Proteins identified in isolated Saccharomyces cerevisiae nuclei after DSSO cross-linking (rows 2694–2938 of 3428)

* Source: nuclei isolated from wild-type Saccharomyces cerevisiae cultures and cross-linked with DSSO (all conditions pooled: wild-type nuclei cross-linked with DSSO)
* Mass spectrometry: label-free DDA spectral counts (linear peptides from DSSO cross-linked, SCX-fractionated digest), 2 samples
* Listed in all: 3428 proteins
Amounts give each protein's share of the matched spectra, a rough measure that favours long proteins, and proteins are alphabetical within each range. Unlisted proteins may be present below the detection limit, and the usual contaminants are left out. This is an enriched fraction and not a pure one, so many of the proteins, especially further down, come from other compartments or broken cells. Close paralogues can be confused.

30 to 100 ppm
* ACF4 Assembly-complementing factor 4
* ADE1 Phosphoribosylaminoimidazole-succinocarboxamide synthase
* ADK2 GTP:AMP phosphotransferase, mitochondrial — known location: mitochondrion
* AIM2 Protein AIM2 — known location: cytoplasm
* AIM23 Altered inheritance of mitochondria protein 23, mitochondrial — known location: mitochondrion
* ALG6 Dolichyl pyrophosphate Man9GlcNAc2 alpha-1,3-glucosyltransferase — known location: endoplasmic reticulum
* ALG7 UDP-N-acetylglucosamine--dolichyl-phosphate N-acetylglucosaminephosphotransferase — known location: endoplasmic reticulum
* APC9 Anaphase-promoting complex subunit 9 — known location: cytoplasm and nucleus
* ARC19 Actin-related protein 2/3 complex subunit 4 — known location: cytoplasm and cytoskeleton
* ARE1 Sterol O-acyltransferase 1 — known location: endoplasmic reticulum
* ARO3 Phospho-2-dehydro-3-deoxyheptonate aldolase, phenylalanine-inhibited
* ASG7 Protein ASG7 — known location: endomembrane system
* ASK1 DASH complex subunit ASK1 — known location: nucleus and cytoplasm
* AST2 Protein AST2
* ATG21 Autophagy-related protein 21 — known location: cytoplasm and vacuole
* ATG42 Vacuolar serine-type carboxypeptidase ATG42 — known location: vacuole
* ATX2 Metal homeostasis factor ATX2 — known location: Golgi
* AVO1 Target of rapamycin complex 2 subunit AVO1 — known location: cell membrane and vacuole
* AVT3 Vacuolar amino acid transporter 3 — known location: vacuole
* AZF1 Transcription factor AZF1 — known location: nucleus and cytoplasm
* BIG1 Protein BIG1 — known location: endoplasmic reticulum
* BOS1 Protein transport protein BOS1 — known location: Golgi and endoplasmic reticulum
* CAF130 Protein CAF130 — known location: cytoplasm and nucleus
* CAF20 Cap-associated protein CAF20 — known location: cytoplasm
* CAF40 Protein CAF40 — known location: cytoplasm and nucleus
* CBT1 Cytochrome b termination protein 1 — known location: mitochondrion
* CCC2 Copper-transporting ATPase — known location: Golgi
* CCZ1 Vacuolar fusion protein CCZ1 — known location: endosome and multivesicular body membrane
* CDC27 Anaphase-promoting complex subunit CDC27 — known location: cytoplasm and nucleus
* CDC7 Cell division control protein 7
* CIT2 Citrate synthase, peroxisomal — known location: cytoplasm and peroxisome
* CNA1 Serine/threonine-protein phosphatase 2B catalytic subunit A1
* COG3 Conserved oligomeric Golgi complex subunit 3 — known location: Golgi
* COQ4 Ubiquinone biosynthesis protein COQ4, mitochondrial — known location: mitochondrion
* COX20 Cytochrome c oxidase assembly protein COX20, mitochondrial — known location: mitochondrion
* CSC1 Calcium permeable stress-gated cation channel 1 — known location: membrane
* CTO1 Cold tolerance protein 1
* DBR1 Lariat debranching enzyme — known location: nucleus and cytoplasm
* DDI1 DNA damage-inducible protein 1 — known location: cytoplasm and cell membrane
* DIA4 Serine--tRNA ligase, mitochondrial — known location: mitochondrion
* DMA2 E3 ubiquitin-protein ligase DMA2 — known location: cytoplasm
* DOA1 Protein DOA1 — known location: nucleus and cytoplasm
* DOS2 Protein DOS2
* DSD1 D-serine dehydratase
* DSF2 Protein DSF2
* DTD1 D-aminoacyl-tRNA deacylase — known location: cytoplasm
* DUF1 DUB-associated factor 1 — known location: cytoplasm
* DYN3 Cytoplasmic dynein intermediate light chain DYN3 — known location: cytoplasm and cytoskeleton
* ECI1 3,2-trans-enoyl-CoA isomerase — known location: peroxisome
* ECM22 Sterol regulatory element-binding protein ECM22 — known location: cytoplasm and nucleus
* ECM31 3-methyl-2-oxobutanoate hydroxymethyltransferase
* ELA1 Elongin-A
* EMC5 ER membrane protein complex subunit 5 — known location: endoplasmic reticulum
* EMP65 Endoplasmic reticulum membrane protein 65 — known location: endoplasmic reticulum and mitochondrion
* END3 Actin cytoskeleton-regulatory complex protein END3 — known location: cell membrane and endosome membrane
* ERG20 Farnesyl pyrophosphate synthase
* EXO70 Exocyst complex component EXO70 — known location: cytoplasmic vesicle and secretory vesicle
* FAL1 ATP-dependent RNA helicase FAL1 — known location: nucleus and nucleolus
* FBP26 Fructose-2,6-bisphosphatase
* FCF1 rRNA-processing protein FCF1 — known location: nucleus and nucleolus
* FES1 Hsp70 nucleotide exchange factor FES1 — known location: cytoplasm
* FPK1 Flippase kinase 1 — known location: cytoplasm and cell membrane
* FRK1 Fatty acyl-CoA synthetase and RNA processing-associated kinase 1 — known location: cytoplasm
* FSH3 Family of serine hydrolases 3
* GAL83 SNF1 protein kinase subunit beta-3 — known location: cytoplasm and nucleus
* GCG1 Glutathione-specific gamma-glutamylcyclotransferase — known location: cytoplasm and nucleus
* GEM1 Mitochondrial Rho GTPase 1 — known location: mitochondrion
* GGA1 ADP-ribosylation factor-binding protein GGA1 — known location: Golgi
* GIP4 GLC7-interacting protein 4 — known location: cytoplasm
* GIR2 Protein GIR2
* GIS4 Protein GIS4 — known location: cytoplasm
* GLO1 Glyoxalase I
* GPI15 Phosphatidylinositol N-acetylglucosaminyltransferase subunit GPI15 — known location: membrane
* GTR1 GTP-binding protein GTR1 — known location: vacuole
* GYL1 Probable GTPase-activating protein GYL1 — known location: cytoplasm and bud
* HIS6 1-(5-phosphoribosyl)-5-[(5-phosphoribosylamino)methylideneamino] imidazole-4-carboxamide isomerase — known location: cytoplasm
* HMT1 Protein arginine N-methyltransferase 1 — known location: nucleus
* HMX1 Heme-binding protein HMX1 — known location: endoplasmic reticulum
* HOL1 Protein HOL1 — known location: membrane
* HPM1 Histidine protein methyltransferase 1 — known location: cytoplasm and nucleus
* HSK3 DASH complex subunit HSK3 — known location: nucleus and cytoplasm
* HSP10 10 kDa heat shock protein, mitochondrial — known location: mitochondrion
* HTD2 Hydroxyacyl-thioester dehydratase type 2, mitochondrial — known location: mitochondrion
* IMP2' Sugar utilization regulatory protein IMP2
* IVY1 Protein IVY1 — known location: vacuole
* IZH2 ADIPOR-like receptor IZH2 — known location: membrane
* JAC1 J-type co-chaperone JAC1, mitochondrial — known location: mitochondrion
* JLP2 Protein JLP2 — known location: cytoplasm
* LEC1 PX domain-containing protein LEC1 — known location: endoplasmic reticulum and lipid droplet
* LEU3 Regulatory protein LEU3 — known location: nucleus
* LIP2 Octanoyltransferase, mitochondrial — known location: mitochondrion
* LMO1 ELMO family protein LMO1 — known location: cytoplasm and mitochondrion
* LSB1 LAS seventeen-binding protein 1 — known location: cytoplasm and nucleus
* LSO2 Protein LSO2 — known location: nucleus and cytoplasm
* MCH1 Probable transporter MCH1 — known location: vacuole
* MCT1 Malonyl CoA-acyl carrier protein transacylase, mitochondrial — known location: mitochondrion
* MDM10 Mitochondrial distribution and morphology protein 10 — known location: mitochondrion
* MDM32 Mitochondrial distribution and morphology protein 32 — known location: mitochondrion
* MEF2 Ribosome-releasing factor 2, mitochondrial — known location: mitochondrion
* MET10 Sulfite reductase [NADPH] flavoprotein component
* MET22 3'(2'),5'-bisphosphate nucleotidase — known location: cytoplasm and nucleus
* MLF3 Protein MLF3 — known location: cytoplasm
* MNT2 Alpha-1,3-mannosyltransferase MNT2 — known location: Golgi
* MOB1 DBF2 kinase activator protein MOB1 — known location: cytoplasm and nucleus
* MRL1 Mannose 6-phosphate receptor-like protein 1 — known location: Golgi and endosome membrane
* MRM1 rRNA methyltransferase 1, mitochondrial — known location: mitochondrion
* MRPL16 Large ribosomal subunit protein uL16m — known location: mitochondrion
* MSC3 Meiotic sister-chromatid recombination protein 3 — known location: cell membrane
* MSR1 Arginine--tRNA ligase, mitochondrial — known location: mitochondrion
* MSY1 Tyrosine--tRNA ligase, mitochondrial — known location: mitochondrion
* MTC4 Maintenance of telomere capping protein 4 — known location: membrane and cytoplasm
* MTG2 GTPase MTG2, mitochondrial — known location: mitochondrion
* MTQ1 Mitochondrial MRF1 N(5)-glutamine methyltransferase MTQ1 — known location: mitochondrion
* MUD1 U1 small nuclear ribonucleoprotein A — known location: nucleus
* NAR1 Cytosolic Fe-S cluster assembly factor NAR1 — known location: cytoplasm and nucleus
* NCS2 Cytoplasmic tRNA 2-thiolation protein 2 — known location: cytoplasm
* NEM1 Nuclear envelope morphology protein 1 — known location: endoplasmic reticulum and nucleus
* NIS1 Protein NIS1 — known location: bud neck and cytoplasm
* NTO1 NuA3 HAT complex component NTO1 — known location: cytoplasm and nucleus
* NUP53 Nucleoporin NUP53 — known location: nucleus and nuclear pore complex
* OPT1 Oligopeptide transporter 1 — known location: cell membrane
* ORC6 Origin recognition complex subunit 6 — known location: nucleus
* PAC10 Prefoldin subunit 3
* PAN1 Actin cytoskeleton-regulatory complex protein PAN1 — known location: cell membrane and endosome membrane
* PBI2 Protease B inhibitor 2 — known location: cytoplasm
* PCM1 Phosphoacetylglucosamine mutase — known location: cytoplasm and nucleus
* PCP1 Rhomboid protein 1, mitochondrial — known location: mitochondrion
* PET10 Protein PET10 — known location: lipid droplet and membrane
* PEX10 Peroxisome biogenesis factor 10 — known location: peroxisome
* PEX22 Peroxisome assembly protein 22 — known location: peroxisome
* PEX7 Peroxisomal targeting signal 2 receptor — known location: cytoplasm and cytosol
* PEX8 Peroxisomal biogenesis factor 8 — known location: peroxisome
* PFA3 Palmitoyltransferase PFA3 — known location: vacuole
* PIB2 Glutamine sensor PIB2 — known location: vacuole
* PIK1 Phosphatidylinositol 4-kinase PIK1 — known location: nucleus and Golgi
* PKH1 Serine/threonine-protein kinase PKH1
* PML39 Pre-mRNA leakage protein 39 — known location: nucleus
* PNP1 Purine nucleoside phosphorylase
* PRO3 Pyrroline-5-carboxylate reductase
* PRP39 Pre-mRNA-processing factor 39 — known location: nucleus
* PSD2 Phosphatidylserine decarboxylase proenzyme 2 — known location: Golgi and endosome membrane
* PSK1 Serine/threonine-protein kinase PSK1 — known location: cytoplasm
* PSK2 Serine/threonine-protein kinase PSK2 — known location: cytoplasm
* PUS4 tRNA pseudouridine synthase 4 — known location: nucleus and mitochondrion
* QCR8 Cytochrome b-c1 complex subunit 8, mitochondrial — known location: mitochondrion
* RBA50 RNA polymerase II-associated protein RBA50 — known location: cytoplasm
* RBK1 Ribokinase — known location: cytoplasm and nucleus
* RDR1 Protein RDR1 — known location: nucleus
* REE1 Regulation of enolase protein 1 — known location: cytoplasm
* REH1 Cytoplasmic 60S subunit biogenesis factor REH1 — known location: cytoplasm
* REI1 Cytoplasmic 60S subunit biogenesis factor REI1 — known location: cytoplasm
* RGC1 Regulator of the glycerol channel 1 — known location: cytoplasm
* RIM20 pH-response regulator protein palA/RIM20 — known location: cytoplasm and nucleus
* RKM1 Ribosomal lysine N-methyltransferase 1 — known location: cytoplasm and nucleus
* RKR1 E3 ubiquitin-protein ligase listerin — known location: nucleus and cytoplasm
* RML2 Large ribosomal subunit protein uL2m — known location: mitochondrion
* RNH202 Ribonuclease H2 subunit B — known location: nucleus
* RPB4 DNA-directed RNA polymerase II subunit RPB4 — known location: nucleus and cytoplasm
* RRF1 Ribosome-recycling factor, mitochondrial — known location: mitochondrion
* RTK1 Probable serine/threonine-protein kinase RTK1
* SAE2 DNA endonuclease SAE2 — known location: cytoplasm and nucleus
* SAM4 Homocysteine S-methyltransferase 2 — known location: cytoplasm and nucleus
* SAS2 Histone acetyltransferase SAS2 — known location: cytoplasm and nucleus
* SAT4 Serine/threonine-protein kinase HAL4/SAT4
* SDO1 Ribosome maturation protein SDO1 — known location: cytoplasm and nucleus
* SED5 Integral membrane protein SED5 — known location: membrane and Golgi
* SEG2 Eisosome protein SEG2 — known location: cell membrane
* SFA1 S-(hydroxymethyl)glutathione dehydrogenase — known location: cytoplasm and mitochondrion
* SFM1 Protein arginine N-methyltransferase SFM1 — known location: cytoplasm
* SGM1 Protein SGM1 — known location: Golgi
* SGN1 RNA-binding protein SGN1 — known location: cytoplasm
* SHE9 Sensitive to high expression protein 9, mitochondrial — known location: mitochondrion
* SIR2 NAD-dependent histone deacetylase SIR2 — known location: nucleus and nucleolus
* SLI1 N-acetyltransferase SLI1 — known location: endoplasmic reticulum
* SLM2 Phosphatidylinositol 4,5-bisphosphate-binding protein SLM2 — known location: cell membrane
* SLT2 Mitogen-activated protein kinase SLT2/MPK1
* SLX1 Structure-specific endonuclease subunit SLX1 — known location: nucleus
* SLX4 Structure-specific endonuclease subunit SLX4 — known location: nucleus and cytoplasm
* SNT2 E3 ubiquitin-protein ligase SNT2 — known location: cytoplasm and nucleus
* SPO7 Sporulation-specific protein SPO7 — known location: endoplasmic reticulum and nucleus
* SPP382 Pre-mRNA-splicing factor SPP382 — known location: cytoplasm and nucleus
* SRB7 Mediator of RNA polymerase II transcription subunit 21 — known location: nucleus
* SRO77 Lethal(2) giant larvae protein homolog SRO77
* SRP102 Signal recognition particle receptor subunit beta — known location: endoplasmic reticulum
* SRY1 L-threo-3-hydroxyaspartate ammonia-lyase
* SUI1 Eukaryotic translation initiation factor eIF-1
* SUR7 Protein SUR7 — known location: cell membrane
* SWI5 Transcriptional factor SWI5 — known location: nucleus and cytoplasm
* SXM1 Importin beta SMX1 — known location: cytoplasm and nucleus
* SYO1 Synchronized import protein 1 — known location: cytoplasm and nucleus
* TAF12 SAGA complex/transcription factor TFIID complex subunit TAF12 — known location: nucleus
* THG1 tRNA(His) guanylyltransferase
* TIM11 ATP synthase subunit e, mitochondrial — known location: mitochondrion
* TMA22 Translation machinery-associated protein 22 — known location: cytoplasm
* TMA64 Translation machinery-associated protein 64
* TPO1 Polyamine transporter 1 — known location: cell membrane
* TRM10 tRNA (guanine(9)-N1)-methyltransferase — known location: cytoplasm and nucleus
* TRM8 tRNA (guanine-N(7)-)-methyltransferase — known location: nucleus
* TRS33 Trafficking protein particle complex subunit 33 — known location: Golgi and endoplasmic reticulum
* TUS1 Rho1 guanine nucleotide exchange factor TUS1
* TY1A-MR1 Transposon Ty1-MR1 Gag polyprotein — known location: cytoplasm
* TYR1 Prephenate dehydrogenase [NADP(+)]
* UBP13 Ubiquitin carboxyl-terminal hydrolase 13
* UBP16 Ubiquitin carboxyl-terminal hydrolase 16
* UBP7 Ubiquitin carboxyl-terminal hydrolase 7 — known location: cytoplasm
* UBR2 E3 ubiquitin-protein ligase UBR2 — known location: cytoplasm
* UGO1 Mitochondrial fusion and transport protein UGO1 — known location: mitochondrion
* VAC17 vacuole-related protein 17 — known location: vacuole
* VID22 Vacuolar import and degradation protein 22 — known location: cell membrane and nucleus
* VPS16 Vacuolar protein sorting-associated protein 16 — known location: cytoplasm and vacuole
* VPS52 Vacuolar protein sorting-associated protein 52 — known location: Golgi and endosome membrane
* VSB1 Vacuolar basic amino acid transporter VSB1 — known location: vacuole
* YAP1801 Clathrin coat assembly protein AP180A — known location: bud and bud neck
* YAR1 Ankyrin repeat-containing protein YAR1
* YBL029C-A UPF0768 protein YBL029C-A — known location: cell membrane
* YBR137W UPF0303 protein YBR137W — known location: cytoplasm
* YCH1 CDC25-like phosphatase YCH1 — known location: cytoplasm and nucleus
* YDL057W Putative uncharacterized protein YDL057W
* YDL073W UPF0592 protein YDL073W
* YDL157C Uncharacterized protein YDL157C, mitochondrial — known location: mitochondrion
* YDR476C Uncharacterized protein YDR476C — known location: endoplasmic reticulum
* YEL1 Guanine-nucleotide exchange factor YEL1 — known location: cytoplasm and cell membrane
* YGL117W Uncharacterized protein YGL117W
* YGR111W Uncharacterized protein YGR111W
* YGR117C Uncharacterized protein YGR117C
* YGR283C Putative methyltransferase YGR283C — known location: nucleus and nucleolus
* YHC1 U1 small nuclear ribonucleoprotein C — known location: nucleus
* YKU80 ATP-dependent DNA helicase II subunit 2 — known location: nucleus and chromosome
* YLF2 Obg-like ATPase homolog — known location: mitochondrion
* YLR326W Uncharacterized membrane protein YLR326W — known location: membrane
* YLR361C-A Uncharacterized protein YLR361C-A
* YLR460C Uncharacterized protein YLR460C
* YMR265C Uncharacterized protein YMR265C
* YNG2 Chromatin modification-related protein YNG2 — known location: nucleus
* YNL040W Putative alanyl-tRNA editing protein alaX
* YNL108C Uncharacterized protein YNL108C
* YOR131C Uncharacterized hydrolase YOR131C — known location: cytoplasm and nucleus
* YOR304C-A Uncharacterized protein YOR304C-A — known location: cytoplasm and bud
* YPL107W UPF0651 protein YPL107W, mitochondrial — known location: mitochondrion
* YPL150W Putative serine/threonine-protein kinase YPL150W
* YPT6 GTP-binding protein YPT6 — known location: cell membrane
* YSF3 RDS3 complex subunit 10 — known location: nucleus
* ZAP1 Zinc-responsive transcriptional regulator ZAP1 — known location: nucleus
* ZIM17 Mitochondrial protein import protein ZIM17 — known location: mitochondrion
* ZTA1 Probable quinone oxidoreductase